== RHTO_06468 (Inositol-3-phosphate synthase) in Rhodotorula toruloides ==

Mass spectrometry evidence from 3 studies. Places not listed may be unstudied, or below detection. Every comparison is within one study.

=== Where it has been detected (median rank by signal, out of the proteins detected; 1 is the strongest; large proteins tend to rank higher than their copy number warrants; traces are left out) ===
  cultured cells	rank 140 of 2800 (3 studies, 120 to 250)

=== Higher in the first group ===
  Rhodotorula toruloides CBS 14 cells grown in batch bioreactor cultures under nitrogen limitation | xylose vs glucose as sole carbon source | 3.6x (n=3)
  Rhodotorula toruloides cells grown on xylose in batch bioreactors | adapted strain with 20 mmol/L H2O2 (171 h) vs parental strain without H2O2 (168 h), both in late stationary phase | 4.9x (n=3)

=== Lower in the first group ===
  Rhodotorula toruloides cells grown on xylose in batch bioreactors | 120 h stationary phase vs 48 h exponential phase | 18x (n=3)
  Rhodotorula toruloides cells grown on xylose in batch bioreactors | 168 h late stationary phase vs 48 h exponential phase | 31x (n=3)